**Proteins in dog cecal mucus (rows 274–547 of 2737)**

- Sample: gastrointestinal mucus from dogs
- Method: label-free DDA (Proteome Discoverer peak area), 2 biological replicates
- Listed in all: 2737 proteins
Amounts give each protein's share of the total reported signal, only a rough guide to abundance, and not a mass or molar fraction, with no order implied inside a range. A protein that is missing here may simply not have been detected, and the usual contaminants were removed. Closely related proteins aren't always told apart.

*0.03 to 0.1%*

| gene or accession | protein name |
| --- | --- |
| A0A5F4BSL9 | Uncharacterized protein |
| A0A5F4C461 | S5 DRBM domain-containing protein |
| A0A5F4C493 | Ig-like domain-containing protein |
| A0A5F4C9T4 | S5 DRBM domain-containing protein |
| A0A5F4CUF9 | Succinate dehydrogenase [ubiquinone] iron-sulfur subunit, mitochondrial |
| A0A5F4CVW0 | OxoGdeHyase_C domain-containing protein |
| A0A5F4CWK7 | Ig-like domain-containing protein |
| A0A5F4CY61 | Uncharacterized protein |
| A0A5F4D296 | Uncharacterized protein |
| A0A5F4D6N0 | IF rod domain-containing protein |
| A0A5F4DCY9 | Ig-like domain-containing protein |
| A0A5F4DI44 | Gp_dh_N domain-containing protein |
| A0A5K1U997 | Ribosomal_L14e domain-containing protein |
| ABAT | 4-aminobutyrate aminotransferase |
| ABHD14B | Abhydrolase domain containing 14B |
| ACE | Angiotensin-converting enzyme |
| ACSF2 | Acyl-CoA synthetase family member 2 |
| ACTN3 | Actinin alpha 3 |
| ACTR2 | Actin-related protein 2 |
| ADH4 | Alcohol dehydrogenase 4 (class II), pi polypeptide |
| ADH5 | S-(hydroxymethyl)glutathione dehydrogenase |
| AGPAT1 | 1-acyl-sn-glycerol-3-phosphate acyltransferase |
| AHCYL1 | Adenosylhomocysteinase like 1 |
| AHCYL2 | Adenosylhomocysteinase like 2 |
| AHSG | Alpha 2-HS glycoprotein |
| AIFM1 | Apoptosis inducing factor mitochondria associated 1 |
| ALDH1A3 | Aldehyde dehydrogenase 1 family member A3 |
| ALDH6A1 | Aldehyde dehydrogenase 6 family member A1 |
| ANXA13 | Annexin |
| ANXA3 | Annexin |
| ANXA6 | Annexin |
| ANXA7 | Annexin |
| AP1B1 | AP complex subunit beta |
| AP2B1 | AP complex subunit beta |
| ARPC2 | Arp2/3 complex 34 kDa subunit |
| ARPC3 | Actin-related protein 2/3 complex subunit 3 |
| ARPC5 | Actin-related protein 2/3 complex subunit 5 |
| ATP5O | Mitochondrial ATP synthase subunit OSCP subunit |
| BPNT1 | 3'(2'), 5'-bisphosphate nucleotidase 1 |
| C3 | Complement C3 |
| CA4 | Carbonic anhydrase |
| CAPZA1 | F-actin-capping protein subunit alpha |
| CAPZA2 | F-actin-capping protein subunit alpha-2 |
| CDC123 | Cell division cycle 123 |
| CDHR2 | Cadherin related family member 2 |
| CEACAM28 | Uncharacterized protein |
| CELA1 | Chymotrypsin-like elastase family member 1 |
| CLIC1 | Chloride intracellular channel protein |
| CLTCL1 | Clathrin heavy chain |
| CNDP2 | Carnosine dipeptidase 2 |
| CPNE8 | Copine 8 |
| CPT2 | Carnitine palmitoyltransferase 2 |
| CRYZ | PKS_ER domain-containing protein |
| CTNNA1 | Catenin alpha 1 |
| CYB5A | Cytochrome b5 heme-binding domain-containing protein |
| CYB5R3 | NADH-cytochrome b5 reductase |
| DLAT | Acetyltransferase component of pyruvate dehydrogenase complex |
| DLST | Dihydrolipoamide S-succinyltransferase |
| DNPEP | Aspartyl aminopeptidase |
| DYRK1B | Dual specificity tyrosine phosphorylation regulated kinase 1B |
| E2RLZ4 | 60S acidic ribosomal protein P0 |
| ECHS1 | Enoyl-CoA hydratase, short chain 1 |
| EFHD1 | EF-hand domain family member D1 |
| EIF4A2 | Eukaryotic translation initiation factor 4A2 |
| ENO2 | Enolase 2 |
| ENO3 | Enolase 3 |
| ENPP3 | Ectonucleotide pyrophosphatase/phosphodiesterase 3 |
| ERLIN1 | ER lipid raft associated 1 |
| ERLIN2 | ER lipid raft associated 2 |
| ESD | S-formylglutathione hydrolase |
| ETFB | Electron transfer flavoprotein subunit beta |
| F1PLM3 | Tubulin alpha chain |
| F1PX22 | ATP synthase subunit alpha |
| F1PX67 | H15 domain-containing protein |
| F2Z4N1 | Uncharacterized protein |
| FAM162A | Family with sequence similarity 162 member A |
| FH | Fumarate hydratase |
| FN1 | Fibronectin |
| FUCA1 | Alpha-L-fucosidase |
| GDPD3 | Glycerophosphodiester phosphodiesterase domain containing 3 |
| GMDS | GDP-mannose 4,6-dehydratase |
| GNPNAT1 | Glucosamine 6-phosphate N-acetyltransferase |
| GOT2 | Aspartate aminotransferase |
| GPD2 | Glycerol-3-phosphate dehydrogenase |
| HK2 | Hexokinase 2 |
| HMGCS2 | 3-hydroxy-3-methylglutaryl coenzyme A synthase |
| HNRNPA1 | Uncharacterized protein |
| HNRNPAB | Heterogeneous nuclear ribonucleoprotein A/B |
| HNRNPC | RRM domain-containing protein |
| HNRNPD | Heterogeneous nuclear ribonucleoprotein D |
| HNRNPF | Heterogeneous nuclear ribonucleoprotein F |
| HNRNPH1 | Heterogeneous nuclear ribonucleoprotein H1 |
| HNRNPK | Heterogeneous nuclear ribonucleoprotein K |
| IDH1 | Isocitrate dehydrogenase |
| IDH2 | Isocitrate dehydrogenase |
| IMPA1 | Inositol-1-monophosphatase |
| IQGAP1 | IQ motif containing GTPase activating protein 1 |
| IQGAP2 | IQ motif containing GTPase activating protein 2 |
| ITGA6 | Integrin subunit alpha 6 |
| ITGB4 | Integrin beta |
| J9JHW4 | Proteasome endopeptidase complex |
| J9NU04 | Elongation factor 1-alpha |
| J9NXN8 | Uncharacterized protein |
| J9NZ09 | Tr-type G domain-containing protein |
| J9P4I5 | Nucleoside diphosphate kinase |
| J9P549 | Uncharacterized protein |
| J9P8Z3 | ATP synthase subunit d, mitochondrial |
| J9P9D9 | Nucleoside diphosphate kinase |
| KRT222 | IF rod domain-containing protein |
| LOC100686488 | Uncharacterized protein |
| LOC100856533 | PKS_ER domain-containing protein |
| LOC474938 | Uncharacterized protein |
| LOC475937 | Transaldolase |
| LOC487375 | Elongation factor 1-alpha |
| LRPAP1 | LDL receptor related protein associated protein 1 |
| LRPPRC | Leucine rich pentatricopeptide repeat containing |
| LTA4H | Leukotriene A(4) hydrolase |
| MGST3 | Microsomal glutathione S-transferase 3 |
| MUC5B | Mucin 5B, oligomeric mucus/gel-forming |
| MVP | Uncharacterized protein |
| MYH10 | Myosin heavy chain 10 |
| MYO1A | Myosin IA |
| MYO1B | Myosin IB |
| NAALADL1 | N-acetylated alpha-linked acidic dipeptidase like 1 |
| NDUFA2 | NADH dehydrogenase [ubiquinone] 1 alpha subcomplex subunit 2 |
| NDUFB10 | NADH:ubiquinone oxidoreductase subunit B10 |
| NDUFS1 | NADH:ubiquinone oxidoreductase core subunit S1 |
| NDUFS2 | NADH:ubiquinone oxidoreductase core subunit S2 |
| NDUFS3 | NADH:ubiquinone oxidoreductase core subunit S3 |
| NDUFS8 | NADH:ubiquinone oxidoreductase core subunit S8 |
| NDUFV2 | NADH dehydrogenase [ubiquinone] flavoprotein 2 |
| NEK9 | NIMA related kinase 9 |
| NME1 | Nucleoside diphosphate kinase A |
| NPM1 | Uncharacterized protein |
| OGDH | Transket_pyr domain-containing protein |
| PDHA1 | Pyruvate dehydrogenase E1 component subunit alpha, somatic form |
| PDHB | Pyruvate dehydrogenase E1 component subunit beta |
| PGD | 6-phosphogluconate dehydrogenase, decarboxylating |
| PGM2 | Phosphoglucomutase 2 |
| PHB | Prohibitin |
| PHB2 | Prohibitin |
| PPA1 | Uncharacterized protein |
| PPP1CC | Serine/threonine-protein phosphatase |
| PRDX4 | Peroxiredoxin |
| PSMA1 | Proteasome subunit alpha type |
| PSMA2 | Proteasome subunit alpha type |
| PSMA7 | Proteasome endopeptidase complex |
| PTBP1 | Polypyrimidine tract binding protein 1 |
| PTGR1 | Prostaglandin reductase 1 |
| PYGB | Alpha-1,4 glucan phosphorylase |
| PYGM | Alpha-1,4 glucan phosphorylase |
| RAB10 | Ras-related protein Rab-10 |
| RAB30 | RAB30, member RAS oncogene family |
| RAB33B | RAB33B, member RAS oncogene family |
| RAB35 | RAB35, member RAS oncogene family |
| RAB3C | RAB3C, member RAS oncogene family |
| RAB3D | RAB3D, member RAS oncogene family |
| RAB43 | RAB43, member RAS oncogene family |
| RAB7A | Ras-related protein Rab-7a |
| RACK1 | Receptor for activated C kinase 1 |
| RAP1A | RAP1A, member of RAS oncogene family |
| RAP1B | RAP1B, member of RAS oncogene family |
| RPL10A | Ribosomal protein |
| RPL13 | 60S ribosomal protein L13 |
| RPL22 | Ribosomal protein L22 |
| RPL3 | Uncharacterized protein |
| RPL6 | 60S ribosomal protein L6 |
| RPL9 | Ribosomal protein L9 |
| RPLP0 | 60S acidic ribosomal protein P0 |
| RPN2 | Dolichyl-diphosphooligosaccharide--protein glycosyltransferase subunit 2 |
| RPS18 | 40S ribosomal protein S18 |
| RPS20 | Ribosomal_S10 domain-containing protein |
| RPS25 | 40S ribosomal protein S25 |
| RPS4X | 40S ribosomal protein S4 |
| RPS6 | 40S ribosomal protein S6 |
| RPS7 | 40S ribosomal protein S7 |
| SDHA | Succinate dehydrogenase [ubiquinone] flavoprotein subunit, mitochondrial |
| SENP3 | Uncharacterized protein |
| SERPINA1 | Serpin family A member 1 |
| SERPINC1 | Serpin family C member 1 |
| SET | Uncharacterized protein |
| SFPQ | Splicing factor proline and glutamine rich |
| SLC26A3 | Chloride anion exchanger |
| SLC9A3R1 | Na(+)/H(+) exchange regulatory cofactor NHE-RF |
| SOD2 | Superoxide dismutase |
| SRSF3 | Serine and arginine rich splicing factor 3 |
| SRSF7 | Serine and arginine rich splicing factor 7 |
| SSR1 | Translocon-associated protein subunit alpha |
| SUB1 | SUB1 regulator of transcription |
| SUCLG2 | Succinate--CoA ligase |
| SULT1D1 | Sulfotransferase |
| TAGLN | Transgelin |
| TCF25 | Transcription factor 25 |
| TFPT | TCF3 fusion partner |
| TST | Sulfurtransferase |
| TSTD3 | Thiosulfate sulfurtransferase like domain containing 3 |
| TTC38 | Tetratricopeptide repeat domain 38 |
| TTR | Transthyretin |
| TUBA4A | Tubulin alpha chain |
| TUBB | Tubulin beta chain |
| TUBB2B | Tubulin beta chain |
| TUBB4A | Tubulin beta chain |
| TUBB4B | Tubulin beta chain |
| TUBB6 | Tubulin beta chain |
| TUFM | Elongation factor Tu |
| UBA1 | Ubiquitin like modifier activating enzyme 1 |
| UGDH | UDP-glucose 6-dehydrogenase |
| UGT1A6 | UDPGT domain-containing protein |
| UQCR10 | Ubiquinol-cytochrome c reductase, complex III subunit X |
| UQCRB | Cytochrome b-c1 complex subunit 7 |
| UQCRFS1 | Cytochrome b-c1 complex subunit Rieske, mitochondrial |
| VAPB | VAMP associated protein B and C |
| VCP | Valosin containing protein |

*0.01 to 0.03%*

| gene | protein |
| --- | --- |
| A0A5F4C4I9 | Uncharacterized protein |
| A0A5F4DGD5 | Ig-like domain-containing protein |
| A1BG | Alpha-1-B glycoprotein |
| AHNAK | AHNAK nucleoprotein |
| AK2 | Adenylate kinase 2, mitochondrial |
| ALDH5A1 | Succinate-semialdehyde dehydrogenase |
| APBB1 | Amyloid beta precursor protein binding family B member 1 |
| APMAP | Adipocyte plasma membrane associated protein |
| ATP2A2 | Calcium-transporting ATPase |
| BLMH | Bleomycin hydrolase |
| CAPN1 | Calpain 1 |
| CKB | Creatine kinase B-type |
| CORO1B | Coronin |
| CPNE2 | Copine 2 |
| DDOST | Dolichyl-diphosphooligosaccharide--protein glycosyltransferase 48 kDa subunit |
| DHRS7 | Dehydrogenase/reductase 7 |
| DLA | MHC class II DR alpha chain |
| DSG2 | Desmoglein-3 |
| EEF1B2 | Eukaryotic translation elongation factor 1 beta 2 |
| ENPEP | Aminopeptidase |
| FAM3D | Family with sequence similarity 3 member D |
| FAU | 40S ribosomal protein S30 |
| GLO1 | Lactoylglutathione lyase |
| GOT1 | Aspartate aminotransferase |
| HMGB1 | High mobility group protein B1 |
| HMGCL | 3-hydroxy-3-methylglutaryl-CoA lyase |
| J9P9X2 | Prohibitin |
| J9PB41 | Peroxiredoxin |
| LETM1 | Leucine zipper and EF-hand containing transmembrane protein 1 |
| LOC479668 | Haptoglobin |
| LOC608760 | UDPGT domain-containing protein |
| LOC611915 | Uncharacterized protein |
| MYL3 | Myosin light chain 3 |
| MYO1D | Unconventional myosin-Id |
| NDUFA9 | NADH:ubiquinone oxidoreductase subunit A9 |
| NDUFB3 | NADH:ubiquinone oxidoreductase subunit B3 |
| NME2 | Nucleoside diphosphate kinase |
| NNT | Nicotinamide nucleotide transhydrogenase |
| PGAM2 | Phosphoglycerate mutase |
| PPP1CA | Serine/threonine-protein phosphatase |
| PPP1CB | Serine/threonine-protein phosphatase |
| PSMA6 | Proteasome subunit alpha type |
| PSMA8 | Proteasome subunit alpha type |
| PSMB1 | Proteasome subunit beta |
| PSMB3 | Proteasome subunit beta |
| PYCARD | PYD and CARD domain containing |
| PYGL | Alpha-1,4 glucan phosphorylase |
| RAN | GTP-binding nuclear protein Ran |
| RPL12 | 60S ribosomal protein L12 |
| RPS13 | Ribosomal protein S13 |
| RPS17 | 40S ribosomal protein S17 |
| SLC25A10 | Uncharacterized protein |
| SLC5A1 | Solute carrier family 5 member 1 |
| SMS | Spermine synthase |
| SORD | Sorbitol dehydrogenase |
| SPTAN1 | Spectrin alpha, non-erythrocytic 1 |
| SPTBN1 | Spectrin beta chain |
| SRI | Sorcin |
| TXNDC5 | Thioredoxin domain containing 5 |
| TXNRD1 | Thioredoxin reductase 1 |
| VAPA | VAMP associated protein A |